**cAMP-dependent protein kinase catalytic subunit alpha (PRKACA) in Bos taurus**

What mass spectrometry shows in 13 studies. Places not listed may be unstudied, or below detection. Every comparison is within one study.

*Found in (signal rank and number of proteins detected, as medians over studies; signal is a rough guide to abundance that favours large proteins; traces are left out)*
sperm  rank 140 of 1600 (2 studies, 80 to 200)
submandibular gland  rank 320 of 3100 (1 study)
granulosa cells  rank 630 of 4100 (1 study)
kidney  rank 720 of 5200 (1 study)
longissimus thoracis muscle  rank 320 of 600 (1 study)
arcuate nucleus  rank 880 of 4300 (1 study)
rumen epithelium  rank 880 of 3000 (1 study)
myoblasts  rank 1100 of 4800 (1 study)
corpus luteum  rank 900 of 1700 (1 study)
anterior pituitary  rank 1500 of 3800 (1 study)
soft palate epithelial cells (Bos taurus with Foot-and-mouth disease virus)  rank 1300 of 2400 (1 study)

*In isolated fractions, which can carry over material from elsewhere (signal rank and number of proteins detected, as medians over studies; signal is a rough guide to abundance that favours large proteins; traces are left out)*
seminal plasma, extracellular vesicles  rank 180 of 1800 (1 study)
lens cortex, insoluble fraction  rank 230 of 1200 (1 study)

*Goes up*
corpus luteum of German Fleckvieh dairy cows | pregnancy month >7 vs month 1-2 | 1.7x (n=8)
primary bovine myoblast lines derived from skeletal muscle and expanded in culture | conventional differentiation medium vs undifferentiated myoblasts in myoblast medium | 1.5x (n=2)

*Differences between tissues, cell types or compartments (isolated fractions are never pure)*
insoluble fraction of lens cortex fiber cells from bovine lenses | outer cortex region 2 vs inner cortex | 2.3x higher (n=4)